Protein content of kidney from juvenile female rhesus macaques (1 to 226 of 5899)

Whole kidney tissue was taken from juvenile female rhesus macaques, about 3 years old, as part of a survey of some 30 tissues across the macaque lifespan. Proteins were quantified by label-free data-independent acquisition mass spectrometry. Many macaque protein entries carry only database accessions, not gene names.

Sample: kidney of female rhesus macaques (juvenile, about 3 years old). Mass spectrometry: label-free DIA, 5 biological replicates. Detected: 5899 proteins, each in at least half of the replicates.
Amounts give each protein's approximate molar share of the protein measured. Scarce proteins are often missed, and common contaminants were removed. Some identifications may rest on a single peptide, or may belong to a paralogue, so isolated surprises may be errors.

| id | accession | name | amount (ppm) | found in |
| --- | --- | --- | --- | --- |
| HBB | F7AV81 | Hemoglobin subunit epsilon 1 | 110000 | 5/5 |
| HBA2 | G7NQC3 | Hemoglobin subunit alpha | 43000 | 5/5 |
| F7HCG4 | F7HCG4 |  | 28000 | 5/5 |
| A0A1D5Q7K7 | A0A1D5Q7K7 |  | 17000 | 5/5 |
| A0A1D5Q690 | A0A1D5Q690 |  | 16000 | 5/5 |
| A0A1D5Q8M5 | A0A1D5Q8M5 |  | 15000 | 5/5 |
| G7NEW8 | G7NEW8 |  | 14000 | 5/5 |
| GAPDH | I2CWU4 | Glyceraldehyde-3-phosphate dehydrogenase | 11000 | 5/5 |
| EGK_06583 | G7NE40 | Hemoglobin epsilon chain | 11000 | 5/5 |
| ATP5F1B | F6SIE0 | ATP synthase subunit beta | 10000 | 5/5 |
| H2BC10 | A0A1D5RH28 | Histone H2B | 9400 | 5/5 |
| ATP5F1A | A0A1D5QD91 | ATP synthase subunit alpha | 9300 | 5/5 |
| A0A1D5R944 | A0A1D5R944 |  | 9000 | 5/5 |
| ACY1 | H9EWL7 | Aminoacylase-1 | 8500 | 5/5 |
| DHDH | H9EXM3 | Trans-1,2-dihydrobenzene-1,2-diol dehydrogenase | 8300 | 5/5 |
| A0A1D5R3S0 | A0A1D5R3S0 |  | 8000 | 5/5 |
| ALDH6A1 | F7E2B9 | Methylmalonate-semialdehyde/malonate-semialdehyde dehydrogenase [acylating], mitochondrial | 6500 | 5/5 |
| AKR1E2 | H9F4V2 | 1,5-anhydro-D-fructose reductase | 5100 | 5/5 |
| GPX3 | A0A1D5QUU6 | Glutathione peroxidase | 4900 | 5/5 |
| A0A1D5RC92 | A0A1D5RC92 |  | 4900 | 5/5 |
| MDH2 | G7MNY8 | Malate dehydrogenase | 4700 | 5/5 |
| EEF1A1 | F7AW94 | Elongation factor 1-alpha | 4600 | 5/5 |
| ATP1B1 | F7GY84 | Sodium/potassium-transporting ATPase subunit beta | 4200 | 5/5 |
| LDHB | F7HQ10 | L-lactate dehydrogenase | 4100 | 5/5 |
| ATP1A1 | A0A1D5QUS6 | Sodium/potassium-transporting ATPase subunit alpha | 4100 | 5/5 |
| F6QR30 | F6QR30 |  | 4000 | 5/5 |
| F6RL33 | F6RL33 | Ig-like domain-containing protein | 3900 | 5/5 |
| MDH1 | H9Z920 | Malate dehydrogenase | 3900 | 5/5 |
| PRDX6 | F7F6H0 | Peroxiredoxin-6 | 3800 | 5/5 |
| EGK_00189 | G7MGS1 | phosphopyruvate hydratase | 3700 | 5/5 |
| A0A1D5Q0H4 | A0A1D5Q0H4 |  | 3700 | 5/5 |
| ACADSB | F6Z097 | Short/branched chain specific acyl-CoA dehydrogenase, mitochondrial | 3500 | 5/5 |
| ACAT1 | F6XC62 | Acetyl-CoA acetyltransferase, mitochondrial | 3500 | 5/5 |
| EGK_00311 | G7MHC1 | NADP-dependent oxidoreductase domain-containing protein | 3500 | 5/5 |
| HADH | F7DIX8 | Hydroxyacyl-coenzyme A dehydrogenase, mitochondrial | 3500 | 5/5 |
| RDX | A0A1D5Q9N1 | Radixin | 3300 | 5/5 |
| DHRS4 | H9F5A8 | Dehydrogenase/reductase SDR family member 4 | 3300 | 5/5 |
| ACAA2 | F6VM61 | 3-ketoacyl-CoA thiolase, mitochondrial | 3300 | 5/5 |
| FBP1 | F6YGC3 | Fructose-1,6-bisphosphatase 1 | 3200 | 5/5 |
| COXII | Q6IYH5 | Cytochrome c oxidase subunit 2 | 3200 | 5/5 |
| EGK_17828 | G7MVX9 | Isocitrate dehydrogenase [NADP] | 3200 | 5/5 |
| PEBP1 | F5CI18 | Phosphatidylethanolamine-binding protein 1 | 3100 | 5/5 |
| CAT | G7NDL6 | Catalase | 3100 | 5/5 |
| ALDH2 | F6USB4 | aldehyde dehydrogenase (NAD(+)) | 3100 | 5/5 |
| H9Z595 | H9Z595 |  | 3000 | 5/5 |
| SOD1 | H9FMP4 | Superoxide dismutase [Cu-Zn] | 2900 | 5/5 |
| EGK_08523 | G7NHG6 | Medium-chain acyl-CoA ligase ACSF2, mitochondrial | 2900 | 5/5 |
| AKR1C1 | H9FQN9 | Aldo-keto reductase family 1 member C1 | 2900 | 5/5 |
| GLYAT | F7HA37 | Glycine N-acyltransferase-like protein | 2900 | 5/5 |
| ACO2 | A0A1D5RC78 | Aconitate hydratase, mitochondrial | 2800 | 5/5 |
| ETFB | H9ETC5 | Electron transfer flavoprotein subunit beta | 2800 | 5/5 |
| HRSP12 | H9FNK5 | 2-iminobutanoate/2-iminopropanoate deaminase | 2800 | 5/5 |
| EGK_18045 | G7MX57 | Phosphoenolpyruvate carboxykinase [GTP], mitochondrial | 2700 | 5/5 |
| NASP | F7F508 | Nuclear autoantigenic sperm protein | 2700 | 5/5 |
| A0A1D5Q9B4 | A0A1D5Q9B4 |  | 2700 | 5/5 |
| A0A1D5QP80 | A0A1D5QP80 |  | 2600 | 5/5 |
| LOC715623 | F7HJV1 | Aldo-keto reductase family 7 member A3 | 2600 | 5/5 |
| HSPA8 | F6RLH5 | Heat shock cognate 71 kDa protein | 2500 | 5/5 |
| TUBB1 | F6XQ37 | Tubulin beta chain | 2500 | 5/5 |
| DECR1 | A0A1D5RBX4 | 2,4-dienoyl-CoA reductase [(3E)-enoyl-CoA-producing], mitochondrial | 2500 | 5/5 |
| SLC25A3 | F6TUD5 | Solute carrier family 25 member 3 | 2500 | 5/5 |
| EGK_20210 | G7N1G5 | Enoyl-CoA hydratase, mitochondrial | 2500 | 5/5 |
| F7B0T9 | F7B0T9 |  | 2500 | 5/5 |
| PRDX1 | G7MGP8 | Peroxiredoxin-1 | 2500 | 5/5 |
| ERICH3 | F7GRD2 | Quinone oxidoreductase | 2500 | 5/5 |
| COX4I1 | H9FQ04 | Cytochrome c oxidase subunit 4 | 2500 | 5/5 |
| F7H1H7 | F7H1H7 |  | 2400 | 5/5 |
| DCXR | H9EWZ4 | L-xylulose reductase | 2400 | 5/5 |
| ASS1 | H9ESN2 | Argininosuccinate synthase | 2400 | 5/5 |
| PKM2 | I0FSN6 | Pyruvate kinase | 2400 | 5/5 |
| GATM | G7MX82 | Glycine amidinotransferase | 2400 | 5/5 |
| A0A1D5QYU3 | A0A1D5QYU3 |  | 2300 | 5/5 |
| F7HTW4 | F7HTW4 |  | 2300 | 5/5 |
| TRIMCyp | G9MAP5 | Peptidyl-prolyl cis-trans isomerase A | 2300 | 5/5 |
| SELENBP1 | H9FCH1 | Methanethiol oxidase | 2300 | 5/5 |
| DONSON | F6S4N7 | ATP synthase peripheral stalk subunit OSCP, mitochondrial | 2300 | 5/5 |
| CALB1 | G7MZQ9 | Calbindin | 2200 | 5/5 |
| ANPEP | F6VKN1 | Aminopeptidase | 2200 | 5/5 |
| A0A1D5R4U5 | A0A1D5R4U5 |  | 2200 | 5/5 |
| NHERF1 | F6TPX1 | Na(+)/H(+) exchange regulatory cofactor NHE-RF1 | 2100 | 5/5 |
| HSPD1 | H9FTU5 | 60 kDa heat shock protein, mitochondrial | 2100 | 5/5 |
| PFN1 | F7H2A5 | Profilin | 2100 | 5/5 |
| ALDH1A1 | F6YY71 | aldehyde dehydrogenase (NAD(+)) | 2000 | 5/5 |
| TBC1D32 | F6U2X3 | Protein broad-minded | 2000 | 5/5 |
| COX5A | G7MYC6 | Cytochrome c oxidase subunit 5A, mitochondrial | 2000 | 5/5 |
| KRT8 | F6U9A3 | Keratin, type II cytoskeletal 8 | 2000 | 5/5 |
| F1D885 | F1D885 | Anti-quaternary epitope monoclonal antibody heavy chain | 2000 | 5/5 |
| A0A1D5QBY1 | A0A1D5QBY1 |  | 2000 | 5/5 |
| A0A1D5Q0I4 | A0A1D5Q0I4 |  | 2000 | 5/5 |
| A0A1D5QCV8 | A0A1D5QCV8 |  | 2000 | 5/5 |
| EGK_13264 | G7MMT6 | Carbonyl reductase (NADPH) | 1900 | 5/5 |
| F7HJS5 | F7HJS5 |  | 1900 | 5/5 |
| ALDH4A1 | G7MHB6 | Multifunctional fusion protein | 1900 | 5/5 |
| NME2 | F7H6X2 | Nucleoside diphosphate kinase | 1800 | 5/5 |
| GLUD1 | H9Z7V8 | Glutamate dehydrogenase 1, mitochondrial | 1800 | 5/5 |
| VIM | G7N1N6 | Vimentin | 1700 | 5/5 |
| PRDX5 | H9H3L9 | Peroxiredoxin-5 | 1700 | 5/5 |
| ACTA2 | F7HJJ8 | Actin, cytoplasmic 1 | 1700 | 5/5 |
| UQCRC1 | F6PJS7 | Cytochrome b-c1 complex subunit 1, mitochondrial | 1700 | 5/5 |
| HADHA | I0FL67 | Trifunctional enzyme subunit alpha, mitochondrial | 1700 | 5/5 |
| EGK_09087 | G7NH91 | Actin, cytoplasmic 1 | 1600 | 5/5 |
| ACTN1 | H9YUP4 | F-actin cross-linking protein | 1600 | 5/5 |
| DLST | F6YI09 | Dihydrolipoyllysine-residue succinyltransferase component of 2-oxoglutarate dehydrogenase complex, mitochondrial | 1600 | 5/5 |
| COL1A2 | H9Z2D1 | Collagen alpha-2(I) chain | 1600 | 5/5 |
| F7C7H6 | F7C7H6 |  | 1600 | 5/5 |
| GSTP1 | H9Z845 | Glutathione S-transferase | 1600 | 5/5 |
| EMILIN1 | F7GPR3 | Ketohexokinase | 1600 | 5/5 |
| PGK1 | I0FSL5 | Phosphoglycerate kinase | 1500 | 5/5 |
| DPEP1 | F6TVV6 | Dipeptidase | 1500 | 5/5 |
| GOT2 | H9FT65 | Aspartate aminotransferase | 1500 | 5/5 |
| APOA1 | F7FQM7 | Apolipoprotein A-I | 1500 | 5/5 |
| ANXA5 | A0A1D5Q264 | Annexin | 1500 | 5/5 |
| PRDX3 | A0A1D5Q4H6 | Thioredoxin-dependent peroxide reductase, mitochondrial | 1500 | 5/5 |
| TPI1 | H9ZD06 | Triosephosphate isomerase | 1500 | 5/5 |
| VDAC2 | F7EV45 | Non-selective voltage-gated ion channel VDAC2 | 1500 | 5/5 |
| A0A1D5QA62 | A0A1D5QA62 |  | 1500 | 5/5 |
| BHMT2 | F6YK88 | Betaine--homocysteine S-methyltransferase 2 | 1500 | 5/5 |
| G7N6Y5 | G7N6Y5 | Glycerol-3-phosphate dehydrogenase [NAD(+)] | 1400 | 5/5 |
| ALDH1A2 | I2CVL1 | Aldehyde dehydrogenase 1 family member A2 | 1400 | 5/5 |
| AKR1D1 | A0A1D5RJH1 | Aldo-keto reductase family 1 member D1 | 1400 | 5/5 |
| H1-4 | F7HAN9 | H1.4 linker histone, cluster member | 1400 | 5/5 |
| PSAP | F7F380 | Prosaposin | 1400 | 5/5 |
| COX6C | F7HLV2 | Cytochrome c oxidase subunit 6C | 1400 | 5/5 |
| CBR1 | F7D1C5 | Carbonyl reductase (NADPH) | 1400 | 5/5 |
| ETFA | F7GP40 | Electron transfer flavoprotein subunit alpha | 1400 | 5/5 |
| SUCLG2 | F6Y3Q6 | Succinate--CoA ligase [GDP-forming] subunit beta, mitochondrial | 1400 | 5/5 |
| LOC711061 | F6XW38 | Alcohol dehydrogenase 1B (class I), beta polypeptide | 1300 | 5/5 |
| ATP6 | A0A088CFX3 | ATP synthase subunit a | 1300 | 4/5 |
| SUCLG1 | A0A1D5Q7J9 | Succinate--CoA ligase [ADP/GDP-forming] subunit alpha, mitochondrial | 1300 | 5/5 |
| NDUFA4 | G7MLT0 | Cytochrome c oxidase subunit NDUFA4 | 1300 | 5/5 |
| CYCS | G7MPT8 | Cytochrome c | 1300 | 5/5 |
| HSP90AB1 | F7GST0 | Heat shock protein 90 alpha family class B member 1 | 1300 | 5/5 |
| CA2 | F6TQ14 | Carbonic anhydrase | 1300 | 5/5 |
| ZER1 | G7NFR5 | Protein zer-1 homolog | 1300 | 5/5 |
| CS | G7N7C4 | Citrate synthase | 1300 | 5/5 |
| F6TLV2 | F6TLV2 |  | 1200 | 5/5 |
| LOC714001 | F6TWY4 | Histone H2B | 1200 | 5/5 |
| A0A1D5QVT4 | A0A1D5QVT4 |  | 1200 | 5/5 |
| A0A1D5QNS3 | A0A1D5QNS3 |  | 1200 | 5/5 |
| F7B4B7 | F7B4B7 |  | 1200 | 5/5 |
| MAOB | F7D3H3 | Amine oxidase | 1200 | 5/5 |
| H9ERY2 | H9ERY2 |  | 1200 | 5/5 |
| LYZF1 | G7N7L9 | Lysozyme C | 1200 | 5/5 |
| EGK_00344 | G7MHF2 | Basement membrane-specific heparan sulfate proteoglycan core protein | 1200 | 5/5 |
| COX6B1 | Q53CG4 | Cytochrome c oxidase subunit 6B1 | 1200 | 5/5 |
| EGK_13841 | G7MLM6 | Heterogeneous nuclear ribonucleoproteins A2/B1 | 1200 | 5/5 |
| TINAG | F7EI51 | Tubulointerstitial nephritis antigen | 1200 | 5/5 |
| ACSL1 | A0A1D5Q1A1 | Long-chain-fatty-acid--CoA ligase | 1200 | 5/5 |
| AGXT2 | F7GZ11 | Alanine--glyoxylate aminotransferase 2, mitochondrial | 1100 | 5/5 |
| STK11 | F7ERL9 | ATP synthase F(1) complex subunit delta, mitochondrial | 1100 | 5/5 |
| EHHADH | F7GFA8 | Peroxisomal bifunctional enzyme | 1100 | 5/5 |
| CRYL1 | F6S471 | L-gulonate 3-dehydrogenase | 1100 | 5/5 |
| EGK_12095 | G7MJR4 | Serotransferrin | 1100 | 5/5 |
| HSPB1 | F6XTF7 | Heat shock protein beta-1 | 1100 | 5/5 |
| A0A1D5RJR7 | A0A1D5RJR7 |  | 1100 | 5/5 |
| AK2 | A0A1D5QK39 | Adenylate kinase 2, mitochondrial | 1100 | 5/5 |
| TUFM | F7ELD6 | Elongation factor Tu | 1100 | 5/5 |
| CYB5A | A0A1D5Q2B7 | Cytochrome b5 | 1100 | 5/5 |
| PLEKHH1 | F6URG8 | Pleckstrin homology, MyTH4 and FERM domain containing H1 | 1100 | 5/5 |
| TST | F7ENR1 | Sulfurtransferase | 1100 | 5/5 |
| SOD2 | Q8HXP2 | Superoxide dismutase [Mn], mitochondrial | 1100 | 5/5 |
| SDHA | H9ETF9 | Succinate dehydrogenase [ubiquinone] flavoprotein subunit, mitochondrial | 1100 | 5/5 |
| GSTK1 | H9FU45 | Glutathione S-transferase kappa | 1100 | 5/5 |
| MARC2 | F6SCU0 | Mitochondrial amidoxime reducing component 2 | 1100 | 5/5 |
| TRAP1 | F7EHQ6 | Heat shock protein 75 kDa, mitochondrial | 1100 | 5/5 |
| AADAC | F7G6L8 | Arylacetamide deacetylase | 1100 | 5/5 |
| LDHA | F6R1N2 | L-lactate dehydrogenase | 1100 | 5/5 |
| DAK | H9EV13 | Triokinase/FMN cyclase | 1100 | 5/5 |
| LOC705178 | F6V7Y3 | Cytochrome b-c1 complex subunit Rieske, mitochondrial | 1100 | 5/5 |
| GALM | F7GQT3 | Aldose 1-epimerase | 1100 | 5/5 |
| EGK_01171 | G7MG19 | Na(+)/H(+) exchange regulatory cofactor NHE-RF3 | 1100 | 5/5 |
| CHDH | F6SIV5 | Choline dehydrogenase | 1100 | 5/5 |
| DLD | A0A1D5Q7R9 | Dihydrolipoyl dehydrogenase | 1000 | 5/5 |
| HNRNPC | H9FTS3 | Heterogeneous nuclear ribonucleoproteins C1/C2 isoform b | 1000 | 5/5 |
| F6TU25 | F6TU25 |  | 1000 | 5/5 |
| NDUFS1 | A0A1D5Q8E8 | NADH-ubiquinone oxidoreductase 75 kDa subunit, mitochondrial | 1000 | 5/5 |
| Q9GLE0 | Q9GLE0 | UDP-glucuronosyltransferase | 1000 | 5/5 |
| NQO1 | A0A1D5QSF4 | NAD(P)H dehydrogenase [quinone] 1 | 1000 | 5/5 |
| I2CUW4 | I2CUW4 |  | 1000 | 5/5 |
| F7EZT6 | F7EZT6 |  | 1000 | 5/5 |
| PRDX2 | G7NLB5 | Peroxiredoxin-2 | 1000 | 5/5 |
| ENO3 | F7E3W2 | Beta-enolase | 990 | 5/5 |
| A0A1D5RDJ3 | A0A1D5RDJ3 |  | 990 | 5/5 |
| A0A1D5R2N7 | A0A1D5R2N7 |  | 980 | 5/5 |
| EGK_12568 | G7NPY5 | medium-chain acyl-CoA ligase | 980 | 5/5 |
| AKR1A1 | G7MGP9 | Aldo-keto reductase family 1 member A1 | 960 | 5/5 |
| SERPINA1 | F6SEN6 | Alpha-1-antitrypsin | 960 | 5/5 |
| TKT | I0FJ64 | Transketolase | 940 | 5/5 |
| ECI1 | F6QGV0 | Enoyl-CoA delta isomerase 1, mitochondrial | 930 | 5/5 |
| F7H4H9 | F7H4H9 |  | 930 | 5/5 |
| EGK_04507 | G7N891 | Low-density lipoprotein receptor-related protein 2 | 930 | 5/5 |
| EGK_21185 | G8F1B8 | NAD(P) transhydrogenase, mitochondrial | 920 | 5/5 |
| SFTPB | F7DWA9 | Pulmonary surfactant-associated protein B | 910 | 5/5 |
| RAB1B | H9EQD3 | small monomeric GTPase | 910 | 5/5 |
| F6W0E5 | F6W0E5 |  | 900 | 5/5 |
| PC | F6SC45 | Pyruvate carboxylase | 890 | 5/5 |
| DCN | F6PRM5 | Decorin | 880 | 5/5 |
| MYL6 | A0A1D5R0N5 | Myosin light polypeptide 6 | 870 | 5/5 |
| HSD11B2 | F7H597 | 11-beta-hydroxysteroid dehydrogenase type 2 | 870 | 5/5 |
| CES1 | I2CTV6 | Carboxylic ester hydrolase | 870 | 5/5 |
| AKR7A2 | H9EXG4 | Aflatoxin B1 aldehyde reductase member 2 | 860 | 5/5 |
| ESD | F6Z3Y0 | S-formylglutathione hydrolase | 860 | 5/5 |
| CALR | G7NLC3 | Calreticulin | 860 | 5/5 |
| ACADS | F6TRA8 | Short-chain specific acyl-CoA dehydrogenase, mitochondrial | 840 | 5/5 |
| NIT2 | A0A1D5QLX2 | Omega-amidase NIT2 | 840 | 5/5 |
| UQCRC2 | F6QWF3 | Ubiquinol-cytochrome c reductase core protein II | 840 | 5/5 |
| ALDH9A1 | G7MF77 | 4-trimethylaminobutyraldehyde dehydrogenase | 840 | 5/5 |
| PCK1 | F6ZDT7 | Phosphoenolpyruvate carboxykinase, cytosolic [GTP] | 830 | 5/5 |
| LAP3 | F6TQJ2 | Cytosol aminopeptidase | 830 | 5/5 |
| SCN2A | A0A1D5QCV1 | Sodium voltage-gated channel alpha subunit 2 | 830 | 5/5 |
| MYH11 | I0FRX6 | Myosin-11 | 810 | 5/5 |
| CMBL | F7GKB9 | Carboxymethylenebutenolidase homolog | 810 | 5/5 |
| PECR | F7DTT0 | Peroxisomal trans-2-enoyl-CoA reductase | 810 | 5/5 |
| CUBN | F7GN59 | Cubilin | 780 | 5/5 |
| COL6A3 | F7AG99 | Collagen alpha-3(VI) chain | 770 | 5/5 |
| CFL1 | A0A1D5QNJ4 | Cofilin 1 | 770 | 5/5 |
| ATP6V1B2 | F7GLJ4 | Vacuolar proton pump subunit B | 760 | 5/5 |
| ARF1 | F7H235 | ADP-ribosylation factor | 760 | 5/5 |
| CES2 | A0A1D5RFH7 | Carboxylic ester hydrolase | 750 | 5/5 |
| OGDH | H9FV08 | 2-oxoglutarate dehydrogenase complex component E1 | 740 | 5/5 |
| A0A1D5Q5I8 | A0A1D5Q5I8 |  | 740 | 5/5 |
| FAH | F7HLF5 | Fumarylacetoacetase | 740 | 5/5 |
| MME | A0A1D5QKC2 | Neprilysin | 740 | 5/5 |
| UMOD | F6QVD9 | Uromodulin | 720 | 5/5 |
| CROCC | F7F2G6 | Ciliary rootlet coiled-coil, rootletin | 710 | 5/5 |
| GGACT | F7GFS1 | Gamma-glutamylaminecyclotransferase | 710 | 5/5 |

Alongside haemoglobin from blood retained in this well-perfused organ, the most abundant proteins include kidney metabolic and transport enzymes such as aminoacylase-1, fructose-1,6-bisphosphatase 1, glutathione peroxidase 3 and both subunits of the sodium/potassium ATPase. Mitochondrial fatty-acid oxidation enzymes (ACADSB, HADH, ACAA2) and ATP synthase subunits are also prominent, fitting the high oxidative demand of the renal tubule.